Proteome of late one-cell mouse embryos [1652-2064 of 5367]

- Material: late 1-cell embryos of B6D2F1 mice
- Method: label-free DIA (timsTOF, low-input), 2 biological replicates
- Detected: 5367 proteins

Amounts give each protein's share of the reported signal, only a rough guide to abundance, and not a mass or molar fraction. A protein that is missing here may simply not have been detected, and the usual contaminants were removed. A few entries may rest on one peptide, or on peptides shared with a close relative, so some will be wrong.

rank,gene,name,abundance (ppm),detected_in
1652,Ptma,Prothymosin alpha,82,2/2
1653,Golm1,Golgi membrane protein 1,82,2/2
1654,Tmem126a,Transmembrane protein 126A,82,2/2
1655,Atp5mj,"ATP synthase F(0) complex subunit j, mitochondrial",81,2/2
1656,Mcmbp,Mini-chromosome maintenance complex-binding protein,81,2/2
1657,Slain2,SLAIN motif-containing protein 2,81,2/2
1658,Ado,2-aminoethanethiol dioxygenase,81,2/2
1659,Arhgef16,Rho guanine nucleotide exchange factor 16,81,2/2
1660,Serinc5,Serine incorporator 5,81,2/2
1661,Nptn,Neuroplastin,81,2/2
1662,Micu2,"Calcium uptake protein 2, mitochondrial",81,2/2
1663,Hsd17b12,Very-long-chain 3-oxoacyl-CoA reductase,81,2/2
1664,Ube2o,(E3-independent) E2 ubiquitin-conjugating enzyme UBE2O,81,2/2
1665,Ubxn1,UBX domain-containing protein 1,81,2/2
1666,Vim,Vimentin,81,2/2
1667,Hnrnpa3,Heterogeneous nuclear ribonucleoprotein A3,81,2/2
1668,Ccnb1,G2/mitotic-specific cyclin-B1,81,2/2
1669,Nomo1,BOS complex subunit NOMO1,81,2/2
1670,Ythdf3,YTH domain-containing family protein 3,81,2/2
1671,Ciao1,Probable cytosolic iron-sulfur protein assembly protein CIAO1,81,2/2
1672,Rest,RE1-silencing transcription factor,81,2/2
1673,Kif11,Kinesin-like protein KIF11,81,2/2
1674,Nup88,Nuclear pore complex protein Nup88,81,2/2
1675,Dcaf11,DDB1- and CUL4-associated factor 11,81,2/2
1676,Trappc1,Trafficking protein particle complex subunit 1,81,2/2
1677,Tcl1b5,Protein TCL1B5,80,2/2
1678,Dtymk,Thymidylate kinase,80,2/2
1679,Parp4,Protein mono-ADP-ribosyltransferase PARP4,80,2/2
1680,Ctnnd1,Catenin delta-1,80,2/2
1681,Ykt6,Synaptobrevin homolog YKT6,80,2/2
1682,Pcnp,PEST proteolytic signal-containing nuclear protein,80,2/2
1683,Gss,Glutathione synthetase,80,2/2
1684,Gltp,Glycolipid transfer protein,80,2/2
1685,Nufip2,FMR1-interacting protein NUFIP2,80,2/2
1686,Ddhd2,Triacylglycerol hydrolase DDHD2,80,2/2
1687,Rfc4,Replication factor C subunit 4,80,2/2
1688,Psme3ip1,PSME3-interacting protein,80,2/2
1689,Sh3bp2,SH3 domain-binding protein 2,80,2/2
1690,Dcxr,L-xylulose reductase,80,2/2
1691,Commd2,COMM domain-containing protein 2,80,2/2
1692,Stg,Uncharacterized protein C6orf15 homolog,80,2/2
1693,Cul4a,Cullin-4A,80,2/2
1694,Ptgfrn,Prostaglandin F2 receptor negative regulator,80,2/2
1695,Pa2g4,Proliferation-associated protein 2G4,79,2/2
1696,Abhd10,"Palmitoyl-protein thioesterase ABHD10, mitochondrial",79,2/2
1697,Npm1,Nucleophosmin,79,2/2
1698,Prkag1,5'-AMP-activated protein kinase subunit gamma-1,79,2/2
1699,Ccno,Cyclin-O,79,2/2
1700,Tbc1d14,TBC1 domain family member 14,79,2/2
1701,Smap1,Stromal membrane-associated protein 1,79,2/2
1702,Apoe,Apolipoprotein E,79,2/2
1703,Trappc13,Trafficking protein particle complex subunit 13,79,2/2
1704,Sf3b1,Splicing factor 3B subunit 1,79,2/2
1705,Ezr,Ezrin,79,2/2
1706,Tmpo,"Lamina-associated polypeptide 2, isoforms beta/delta/epsilon/gamma",79,2/2
1707,Acad9,"Complex I assembly factor ACAD9, mitochondrial",79,2/2
1708,Pelo,Protein pelota homolog,79,2/2
1709,Echdc1,Ethylmalonyl-CoA decarboxylase,79,2/2
1710,Rae1,mRNA export factor,79,2/2
1711,Acad11,Acyl-CoA dehydrogenase family member 11,79,2/2
1712,Kpna7,Importin subunit alpha-8,79,2/2
1713,RTRAF,"RNA transcription, translation and transport factor protein",78,2/2
1714,Chkb,Choline/ethanolamine kinase,78,2/2
1715,Capns1,Calpain small subunit 1,78,2/2
1716,Ncald,Neurocalcin-delta,78,2/2
1717,Ndc1,Nucleoporin NDC1,78,2/2
1718,Obp1a,Odorant-binding protein 1a,78,2/2
1719,Mcm5,DNA replication licensing factor MCM5,78,2/2
1720,Slc44a2,Choline transporter-like protein 2,78,2/2
1721,Hprt1,Hypoxanthine-guanine phosphoribosyltransferase,78,2/2
1722,Dlgap4,Disks large-associated protein 4,78,2/2
1723,Acyp1,Acylphosphatase-1,78,2/2
1724,Slc23a2,Solute carrier family 23 member 2,78,2/2
1725,Rpl37a,Large ribosomal subunit protein eL43,78,2/2
1726,Gak,Cyclin-G-associated kinase,78,2/2
1727,Aurkc,Aurora kinase C,78,2/2
1728,Gnai1,Guanine nucleotide-binding protein G(i) subunit alpha-1,77,2/2
1729,Rrm1,Ribonucleoside-diphosphate reductase large subunit,77,2/2
1730,Bhmt,Betaine--homocysteine S-methyltransferase 1,77,2/2
1731,Nccrp1,F-box only protein 50,77,2/2
1732,Crip2,Cysteine-rich protein 2,77,2/2
1733,Rps6ka3,Ribosomal protein S6 kinase alpha-3,77,2/2
1734,Amn1,Protein AMN1 homolog,77,2/2
1735,Lztfl1,Leucine zipper transcription factor-like protein 1,77,2/2
1736,Rap1b,Ras-related protein Rap-1b,77,2/2
1737,Eif3h,Eukaryotic translation initiation factor 3 subunit H,77,2/2
1738,Hadh,"Hydroxyacyl-coenzyme A dehydrogenase, mitochondrial",77,2/2
1739,Fcsk,L-fucose kinase,77,2/2
1740,Thumpd1,THUMP domain-containing protein 1,77,2/2
1741,Trip13,Pachytene checkpoint protein 2 homolog,77,2/2
1742,Poglut1,Protein O-glucosyltransferase 1,77,2/2
1743,Spr,Sepiapterin reductase,76,2/2
1744,Ythdc1,YTH domain-containing protein 1,76,2/2
1745,Nmral1,NmrA-like family domain-containing protein 1,76,2/2
1746,Stxbp2,Syntaxin-binding protein 2,76,2/2
1747,Q91V76,Ester hydrolase C11orf54 homolog,76,2/2
1748,Foxj1,Forkhead box protein J1,76,2/2
1749,Ndrg4,Protein NDRG4,76,2/2
1750,Got1,"Aspartate aminotransferase, cytoplasmic",76,2/2
1751,Iqgap2,Ras GTPase-activating-like protein IQGAP2,76,2/2
1752,Atp8a1,Phospholipid-transporting ATPase IA,76,2/2
1753,Uqcc2,Ubiquinol-cytochrome c reductase complex assembly factor 2,76,2/2
1754,Sec63,Translocation protein SEC63 homolog,76,2/2
1755,Tmem63b,Mechanosensitive cation channel TMEM63B,76,2/2
1756,Ngef,Ephexin-1,76,2/2
1757,Agpat2,1-acyl-sn-glycerol-3-phosphate acyltransferase beta,76,2/2
1758,Calu,Calumenin,76,2/2
1759,Rock2,Rho-associated protein kinase 2,76,2/2
1760,Gtse1,G2 and S phase-expressed protein 1,76,2/2
1761,Vipas39,Spermatogenesis-defective protein 39 homolog,75,2/2
1762,Agps,"Alkyldihydroxyacetonephosphate synthase, peroxisomal",75,2/2
1763,Il1rap,Interleukin-1 receptor accessory protein,75,2/2
1764,Acsl4,Long-chain-fatty-acid--CoA ligase 4,75,2/2
1765,Ndufv2,"NADH dehydrogenase [ubiquinone] flavoprotein 2, mitochondrial",75,2/2
1766,Tmem41b,Transmembrane protein 41B,75,2/2
1767,Scamp1,Secretory carrier-associated membrane protein 1,75,2/2
1768,Chordc1,Cysteine and histidine-rich domain-containing protein 1,75,2/2
1769,Ppif,"Peptidyl-prolyl cis-trans isomerase F, mitochondrial",75,2/2
1770,Eps15,Epidermal growth factor receptor substrate 15,75,2/2
1771,Mpc1,Mitochondrial pyruvate carrier 1,75,2/2
1772,Mpc2,Mitochondrial pyruvate carrier 2,75,2/2
1773,Triqk,Triple QxxK/R motif-containing protein,75,2/2
1774,Csde1,Cold shock domain-containing protein E1,75,2/2
1775,Msra,Mitochondrial peptide methionine sulfoxide reductase,75,2/2
1776,Dennd11,DENN domain-containing protein 11,75,2/2
1777,Fbxo7,F-box only protein 7,75,2/2
1778,Uqcc1,Ubiquinol-cytochrome c reductase complex assembly factor 1,75,2/2
1779,Camsap1,Calmodulin-regulated spectrin-associated protein 1,75,2/2
1780,Rnh1,Ribonuclease inhibitor,75,2/2
1781,Map3k4,Mitogen-activated protein kinase kinase kinase 4,74,2/2
1782,Rela,Transcription factor p65,74,2/2
1783,Lzic,Protein LZIC,74,2/2
1784,Vps4b,Vacuolar protein sorting-associated protein 4B,74,2/2
1785,Dnajb11,DnaJ homolog subfamily B member 11,74,2/2
1786,Rbm14,RNA-binding protein 14,74,2/2
1787,Eif5b,Eukaryotic translation initiation factor 5B,74,2/2
1788,Gstk1,Glutathione S-transferase kappa 1,74,2/2
1789,Washc2,WASH complex subunit 2,74,2/2
1790,Sec23ip,SEC23-interacting protein,74,2/2
1791,H1-0,Histone H1.0,74,2/2
1792,Sdhd,"Succinate dehydrogenase [ubiquinone] cytochrome b small subunit, mitochondrial",74,2/2
1793,Wdr48,WD repeat-containing protein 48,74,2/2
1794,Wdr26,WD repeat-containing protein 26,74,2/2
1795,Mogs,Mannosyl-oligosaccharide glucosidase,74,2/2
1796,Shkbp1,SH3KBP1-binding protein 1,74,2/2
1797,Tjp1,Tight junction protein 1,74,2/2
1798,Rictor,Rapamycin-insensitive companion of mTOR,74,2/2
1799,Pcmt1,Protein-L-isoaspartate(D-aspartate) O-methyltransferase,74,2/2
1800,Cutc,Copper homeostasis protein cutC homolog,74,2/2
1801,Zhx3,Zinc fingers and homeoboxes protein 3,74,2/2
1802,Cog7,Conserved oligomeric Golgi complex subunit 7,74,2/2
1803,Iars2,"Isoleucine--tRNA ligase, mitochondrial",73,2/2
1804,Trappc6b,Trafficking protein particle complex subunit 6B,73,2/2
1805,Pepd,Xaa-Pro dipeptidase,73,2/2
1806,Mphosph8,M-phase phosphoprotein 8,73,2/2
1807,Nhlrc2,NHL repeat-containing protein 2,73,2/2
1808,Ttn,Titin,73,2/2
1809,Ptgr1,Prostaglandin reductase 1,73,2/2
1810,Uvrag,UV radiation resistance-associated protein,73,2/2
1811,Rap2b,Ras-related protein Rap-2b,73,2/2
1812,Ethe1,"Persulfide dioxygenase ETHE1, mitochondrial",73,2/2
1813,Wasf2,Actin-binding protein WASF2,73,2/2
1814,Cherp,Calcium homeostasis endoplasmic reticulum protein,73,2/2
1815,Tk2,"Thymidine kinase 2, mitochondrial",73,2/2
1816,Hscb,Iron-sulfur cluster co-chaperone protein HscB,73,2/2
1817,Csrp1,Cysteine and glycine-rich protein 1,73,2/2
1818,Ap3b1,AP-3 complex subunit beta-1,72,2/2
1819,Ndufa8,NADH dehydrogenase [ubiquinone] 1 alpha subcomplex subunit 8,72,2/2
1820,Dicer1,Endoribonuclease Dicer,72,2/2
1821,Arhgap17,Rho GTPase-activating protein 17,72,2/2
1822,Erg28,Ergosterol biosynthetic protein 28 homolog,72,2/2
1823,Tbc1d9b,TBC1 domain family member 9B,72,2/2
1824,Septin11,Septin-11,72,2/2
1825,Snrpd3,Small nuclear ribonucleoprotein Sm D3,72,2/2
1826,Lamtor4,Ragulator complex protein LAMTOR4,72,2/2
1827,Dhrs13,Dehydrogenase/reductase SDR family member 13,72,2/2
1828,Cab39,Calcium-binding protein 39,72,2/2
1829,Q3UE31,Uncharacterized protein KIAA0930 homolog,72,2/2
1830,Pbdc1,Protein PBDC1,72,2/2
1831,Erlec1,Endoplasmic reticulum lectin 1,72,2/2
1832,Rpl36a,Large ribosomal subunit protein eL42,71,2/2
1833,Mphosph6,M-phase phosphoprotein 6,71,2/2
1834,Lmf2,Lipase maturation factor 2,71,2/2
1835,Calcoco1,Calcium-binding and coiled-coil domain-containing protein 1,71,2/2
1836,Trappc5,Trafficking protein particle complex subunit 5,71,2/2
1837,Naprt,Nicotinate phosphoribosyltransferase,71,2/2
1838,Flad1,FAD synthase,71,2/2
1839,Fkbp8,Peptidyl-prolyl cis-trans isomerase FKBP8,71,2/2
1840,Lhfpl2,LHFPL tetraspan subfamily member 2 protein,71,2/2
1841,Rab9b,Ras-related protein Rab-9B,71,2/2
1842,Mon2,Protein MON2 homolog,71,2/2
1843,Slain1,SLAIN motif-containing protein 1,71,2/2
1844,Htt,Huntingtin,71,2/2
1845,Cldn4,Claudin-4,71,2/2
1846,Agfg1,Arf-GAP domain and FG repeat-containing protein 1,71,2/2
1847,Carm1,Histone-arginine methyltransferase CARM1,71,2/2
1848,Trafd1,TRAF-type zinc finger domain-containing protein 1,70,2/2
1849,Cdca8,Borealin,70,2/2
1850,Acsf2,"Medium-chain acyl-CoA ligase ACSF2, mitochondrial",70,2/2
1851,Wwc2,Protein WWC2,70,2/2
1852,Stom,Stomatin,70,2/2
1853,Psmc5,26S proteasome regulatory subunit 8,70,2/2
1854,Naxd,ATP-dependent (S)-NAD(P)H-hydrate dehydratase,70,2/2
1855,Zfyve16,Zinc finger FYVE domain-containing protein 16,70,2/2
1856,Acat2,"Acetyl-CoA acetyltransferase, cytosolic",70,2/2
1857,Nucb1,Nucleobindin-1,70,2/2
1858,Zfpl1,Zinc finger protein-like 1,70,2/2
1859,Ptbp1,Polypyrimidine tract-binding protein 1,70,2/2
1860,Xpo1,Exportin-1,70,2/2
1861,Ciapin1,Anamorsin,70,2/2
1862,Cul3,Cullin-3,70,2/2
1863,Ero1a,ERO1-like protein alpha,70,2/2
1864,Slc35f6,Solute carrier family 35 member F6,70,2/2
1865,Esyt2,Extended synaptotagmin-2,70,2/2
1866,Ern1,Serine/threonine-protein kinase/endoribonuclease IRE1,70,2/2
1867,Sergef,Secretion-regulating guanine nucleotide exchange factor,70,2/2
1868,Pnkd,Probable thioesterase PNKD,70,1/2
1869,Ccdc124,Coiled-coil domain-containing protein 124,70,2/2
1870,Rnf14,E3 ubiquitin-protein ligase RNF14,70,2/2
1871,Clpp,"ATP-dependent Clp protease proteolytic subunit, mitochondrial",69,2/2
1872,Ndufb3,NADH dehydrogenase [ubiquinone] 1 beta subcomplex subunit 3,69,2/2
1873,Hpcal1,Hippocalcin-like protein 1,69,2/2
1874,Xrcc4,DNA repair protein XRCC4,69,2/2
1875,Mrpl20,Large ribosomal subunit protein bL20m,69,2/2
1876,Pcbd2,Pterin-4-alpha-carbinolamine dehydratase 2,69,2/2
1877,Fdft1,Squalene synthase,69,2/2
1878,Ppp1r12a,Protein phosphatase 1 regulatory subunit 12A,69,2/2
1879,Tm9sf3,Transmembrane 9 superfamily member 3,69,2/2
1880,Gcc2,GRIP and coiled-coil domain-containing protein 2,69,2/2
1881,Ppp2r2d,Serine/threonine-protein phosphatase 2A 55 kDa regulatory subunit B delta isoform,69,2/2
1882,Rab12,Ras-related protein Rab-12,69,2/2
1883,Nrbp1,Nuclear receptor-binding protein,69,2/2
1884,Paqr6,Membrane progestin receptor delta,69,2/2
1885,Kyat3,Kynurenine--oxoglutarate transaminase 3,69,2/2
1886,Sec62,Translocation protein SEC62,69,2/2
1887,Smim8,Small integral membrane protein 8,68,2/2
1888,Atp2b1,Plasma membrane calcium-transporting ATPase 1,68,2/2
1889,Fus,RNA-binding protein FUS,68,2/2
1890,Kif1a,Kinesin-like protein KIF1A,68,2/2
1891,Yipf6,Protein YIPF6,68,2/2
1892,Pip4p1,"Type 1 phosphatidylinositol 4,5-bisphosphate 4-phosphatase",68,2/2
1893,Gna11,Guanine nucleotide-binding protein subunit alpha-11,68,2/2
1894,Pkp3,Plakophilin-3,68,2/2
1895,Pex1,Peroxisomal ATPase PEX1,68,2/2
1896,Prkaca,cAMP-dependent protein kinase catalytic subunit alpha,68,2/2
1897,Ubr3,E3 ubiquitin-protein ligase UBR3,68,2/2
1898,Dnal4,Dynein axonemal light chain 4,68,2/2
1899,Abcf1,ATP-binding cassette sub-family F member 1,68,2/2
1900,Ncaph,Condensin complex subunit 2,68,2/2
1901,Pak1,Serine/threonine-protein kinase PAK 1,68,2/2
1902,Trnt1,"CCA tRNA nucleotidyltransferase 1, mitochondrial",68,2/2
1903,Rpl34,Large ribosomal subunit protein eL34,68,2/2
1904,Nubpl,Iron-sulfur cluster transfer protein NUBPL,68,2/2
1905,Rab17,Ras-related protein Rab-17,68,2/2
1906,Afg3l1,Mitochondrial inner membrane m-AAA protease component AFG3L1,67,2/2
1907,Imp4,U3 small nucleolar ribonucleoprotein protein IMP4,67,2/2
1908,Itgb1,Integrin beta-1,67,2/2
1909,Scamp2,Secretory carrier-associated membrane protein 2,67,2/2
1910,Mtss1,Protein MTSS 1,67,2/2
1911,Sec11a,Signal peptidase complex catalytic subunit SEC11A,67,2/2
1912,Cacfd1,Calcium channel flower homolog,67,2/2
1913,Kif20a,Kinesin-like protein KIF20A,67,2/2
1914,Elovl1,Very long chain fatty acid elongase 1,67,2/2
1915,Mars1,"Methionine--tRNA ligase, cytoplasmic",67,2/2
1916,Crnkl1,Crooked neck-like protein 1,67,2/2
1917,Nt5c3b,7-methylguanosine phosphate-specific 5'-nucleotidase,67,2/2
1918,Poldip2,Polymerase delta-interacting protein 2,67,2/2
1919,Mcts1,Malignant T-cell-amplified sequence 1,67,2/2
1920,Bnip1,Vesicle transport protein SEC20,66,2/2
1921,Rnf170,E3 ubiquitin-protein ligase RNF170,66,2/2
1922,Tmem230,Transmembrane protein 230,66,2/2
1923,Ncln,BOS complex subunit NCLN,66,2/2
1924,Rubcn,Run domain Beclin-1-interacting and cysteine-rich domain-containing protein,66,2/2
1925,Ghitm,Growth hormone-inducible transmembrane protein,66,2/2
1926,Cops7b,COP9 signalosome complex subunit 7b,66,2/2
1927,Cep57l1,Centrosomal protein CEP57L1,66,2/2
1928,Kct2,Keratinocyte-associated transmembrane protein 2,66,2/2
1929,Psen1,Presenilin-1,66,2/2
1930,Trim11,E3 ubiquitin-protein ligase TRIM11,66,2/2
1931,Rangap1,Ran GTPase-activating protein 1,66,2/2
1932,Mospd1,Motile sperm domain-containing protein 1,66,2/2
1933,Anln,Anillin,66,2/2
1934,Pitpnb,Phosphatidylinositol transfer protein beta isoform,66,2/2
1935,Tmem59,Transmembrane protein 59,65,2/2
1936,Rock1,Rho-associated protein kinase 1,65,2/2
1937,Ndfip1,NEDD4 family-interacting protein 1,65,2/2
1938,Cmtr2,Cap-specific mRNA (nucleoside-2'-O-)-methyltransferase 2,65,2/2
1939,C4b,Complement C4-B,65,2/2
1940,Tmem43,Transmembrane protein 43,65,2/2
1941,Bcar1,Breast cancer anti-estrogen resistance protein 1,65,2/2
1942,Abcc1,Multidrug resistance-associated protein 1,65,2/2
1943,Nedd8,Ubiquitin-like protein NEDD8,65,2/2
1944,Bloc1s5,Biogenesis of lysosome-related organelles complex 1 subunit 5,65,2/2
1945,Prkar1b,cAMP-dependent protein kinase type I-beta regulatory subunit,65,2/2
1946,Ndc80,Kinetochore protein NDC80 homolog,65,2/2
1947,Irf3,Interferon regulatory factor 3,65,2/2
1948,Fam91a1,Protein FAM91A1,65,2/2
1949,Phf5a,PHD finger-like domain-containing protein 5A,65,2/2
1950,Ksr1,Kinase suppressor of Ras 1,65,2/2
1951,Slc25a17,Peroxisomal membrane protein PMP34,65,2/2
1952,Sar1b,Small COPII coat GTPase SAR1B,65,2/2
1953,Tln1,Talin-1,65,2/2
1954,Cpsf1,Cleavage and polyadenylation specificity factor subunit 1,65,2/2
1955,Iws1,Protein IWS1 homolog,65,2/2
1956,Nrbf2,Nuclear receptor-binding factor 2,65,2/2
1957,Smad2,Mothers against decapentaplegic homolog 2,65,2/2
1958,Ube3a,Ubiquitin-protein ligase E3A,65,2/2
1959,Nit2,Omega-amidase NIT2,64,2/2
1960,Bcap29,B-cell receptor-associated protein 29,64,2/2
1961,Igsf3,Immunoglobulin superfamily member 3,64,2/2
1962,Nup85,Nuclear pore complex protein Nup85,64,2/2
1963,Scamp3,Secretory carrier-associated membrane protein 3,64,2/2
1964,Zfyve19,Abscission/NoCut checkpoint regulator,64,2/2
1965,Vcpip1,Deubiquitinating protein VCPIP1,64,2/2
1966,Manf,Mesencephalic astrocyte-derived neurotrophic factor,64,2/2
1967,Rnf185,E3 ubiquitin-protein ligase RNF185,64,2/2
1968,Gorasp2,Golgi reassembly-stacking protein 2,64,2/2
1969,Tsfm,"Elongation factor Ts, mitochondrial",64,2/2
1970,Rpl5,Large ribosomal subunit protein uL18,64,2/2
1971,Abraxas2,BRISC complex subunit Abraxas 2,64,2/2
1972,Rras2,Ras-related protein R-Ras2,64,2/2
1973,Magi1,"Membrane-associated guanylate kinase, WW and PDZ domain-containing protein 1",64,2/2
1974,Cmtr1,Cap-specific mRNA (nucleoside-2'-O-)-methyltransferase 1,64,2/2
1975,Dnajb1,DnaJ homolog subfamily B member 1,64,2/2
1976,Cbx1,Chromobox protein homolog 1,64,2/2
1977,H2ac20/Hist2h2aa1,Histone H2A type 2-C,64,2/2
1978,Chd4,Chromodomain-helicase-DNA-binding protein 4,64,2/2
1979,Ampd2,AMP deaminase 2,64,2/2
1980,Map1b,Microtubule-associated protein 1B,64,2/2
1981,Arpc5,Actin-related protein 2/3 complex subunit 5,64,2/2
1982,Ptpn23,Tyrosine-protein phosphatase non-receptor type 23,64,2/2
1983,Isoc1,Isochorismatase domain-containing protein 1,64,2/2
1984,Glce,D-glucuronyl C5-epimerase,63,2/2
1985,Snrpf,Small nuclear ribonucleoprotein F,63,2/2
1986,Ilf2,Interleukin enhancer-binding factor 2,63,2/2
1987,Smyd3,Histone-lysine N-methyltransferase SMYD3,63,2/2
1988,Kpna1,Importin subunit alpha-5,63,2/2
1989,Eny2,Transcription and mRNA export factor ENY2,63,2/2
1990,Lamtor3,Ragulator complex protein LAMTOR3,63,2/2
1991,Ptpn1,Tyrosine-protein phosphatase non-receptor type 1,63,2/2
1992,Coro7,Coronin-7,63,2/2
1993,Appl1,DCC-interacting protein 13-alpha,63,2/2
1994,Osbpl9,Oxysterol-binding protein-related protein 9,63,2/2
1995,Csnk2b,Casein kinase II subunit beta,63,2/2
1996,Vcpkmt,Protein N-lysine methyltransferase METTL21D,63,2/2
1997,Fnta,Protein farnesyltransferase/geranylgeranyltransferase type-1 subunit alpha,63,2/2
1998,Atg2a,Autophagy-related protein 2 homolog A,63,2/2
1999,Elavl1,ELAV-like protein 1,63,2/2
2000,Slc16a3,Monocarboxylate transporter 4,63,2/2
2001,Trappc11,Trafficking protein particle complex subunit 11,63,2/2
2002,Lhpp,Phospholysine phosphohistidine inorganic pyrophosphate phosphatase,63,2/2
2003,Dnmt3l,DNA (cytosine-5)-methyltransferase 3-like,63,2/2
2004,Esrp1,Epithelial splicing regulatory protein 1,63,2/2
2005,Actr10,Actin-related protein 10,63,2/2
2006,Ttc1,Tetratricopeptide repeat protein 1,63,2/2
2007,Ipcef1,Interactor protein for cytohesin exchange factors 1,62,2/2
2008,Fbxo22,F-box only protein 22,62,2/2
2009,Aldh1l1,Cytosolic 10-formyltetrahydrofolate dehydrogenase,62,2/2
2010,Itpa,Inosine triphosphate pyrophosphatase,62,2/2
2011,Frmd8,FERM domain-containing protein 8,62,2/2
2012,Pole3,DNA polymerase epsilon subunit 3,62,2/2
2013,Thg1l,Probable tRNA(His) guanylyltransferase,62,2/2
2014,Slc7a6,Y+L amino acid transporter 2,62,2/2
2015,Slc25a48,Solute carrier family 25 member 48,62,2/2
2016,Slc12a7,Solute carrier family 12 member 7,62,2/2
2017,Sin3a,Paired amphipathic helix protein Sin3a,62,2/2
2018,Ppp5c,Serine/threonine-protein phosphatase 5,62,2/2
2019,Stmn1,Stathmin,62,2/2
2020,Ddx46,Probable ATP-dependent RNA helicase DDX46,62,2/2
2021,Pts,6-pyruvoyl tetrahydrobiopterin synthase,62,2/2
2022,Atp2b4,Plasma membrane calcium-transporting ATPase 4,62,2/2
2023,Hras,GTPase HRas,62,2/2
2024,Mesd,LRP chaperone MESD,62,2/2
2025,Spdl1,Protein Spindly,62,2/2
2026,Birc6,Dual E2 ubiquitin-conjugating enzyme/E3 ubiquitin-protein ligase BIRC6,62,2/2
2027,Timm23,Mitochondrial import inner membrane translocase subunit Tim23,62,2/2
2028,Mbtd1,MBT domain-containing protein 1,62,2/2
2029,Stk38l,Serine/threonine-protein kinase 38-like,62,2/2
2030,Dym,Dymeclin,62,2/2
2031,Higd1a,"HIG1 domain family member 1A, mitochondrial",62,2/2
2032,Tubg2,Tubulin gamma-2 chain,61,2/2
2033,Mtmr2,"Phosphatidylinositol-3,5-bisphosphate 3-phosphatase MTMR2",61,2/2
2034,Tdrd1,Tudor domain-containing protein 1,61,2/2
2035,Prdx6,Peroxiredoxin-6,61,2/2
2036,Snrpb/Snrpn,Small nuclear ribonucleoprotein-associated protein B,61,2/2
2037,Ccdc12,Coiled-coil domain-containing protein 12,61,2/2
2038,Tex264,Testis-expressed protein 264 homolog,61,2/2
2039,Heatr6,HEAT repeat-containing protein 6,61,2/2
2040,Pin4,Peptidyl-prolyl cis-trans isomerase NIMA-interacting 4,61,2/2
2041,Gdi1,Rab GDP dissociation inhibitor alpha,61,2/2
2042,Slc25a20,Mitochondrial carnitine/acylcarnitine carrier protein,61,2/2
2043,Rabgap1,Rab GTPase-activating protein 1,61,2/2
2044,Napsa,Napsin-A,61,2/2
2045,Sephs2,"Selenide, water dikinase 2",61,2/2
2046,Golga2,Golgin subfamily A member 2,61,2/2
2047,Dynlrb1,Dynein light chain roadblock-type 1,61,2/2
2048,Eif3e,Eukaryotic translation initiation factor 3 subunit E,61,2/2
2049,Pfdn1,Prefoldin subunit 1,61,2/2
2050,Mccc2,"Methylcrotonoyl-CoA carboxylase beta chain, mitochondrial",61,2/2
2051,Rbm12,RNA-binding protein 12,61,2/2
2052,Rpl31,Large ribosomal subunit protein eL31,61,2/2
2053,Pex26,Peroxisome assembly protein 26,61,2/2
2054,Coq6,"Ubiquinone biosynthesis monooxygenase COQ6, mitochondrial",61,2/2
2055,Brap,BRCA1-associated protein,61,2/2
2056,Eif2b2,Translation initiation factor eIF2B subunit beta,61,2/2
2057,Nmt1,Glycylpeptide N-tetradecanoyltransferase 1,61,2/2
2058,H1-5,Histone H1.5,61,1/2
2059,Ice1,Little elongation complex subunit 1,60,2/2
2060,Scamp4,Secretory carrier-associated membrane protein 4,60,2/2
2061,H1-4,Histone H1.4,60,2/2
2062,Agr3,Anterior gradient protein 3,60,2/2
2063,Smu1,WD40 repeat-containing protein SMU1,60,2/2
2064,Mkrn2,E3 ubiquitin-protein ligase makorin-2,60,2/2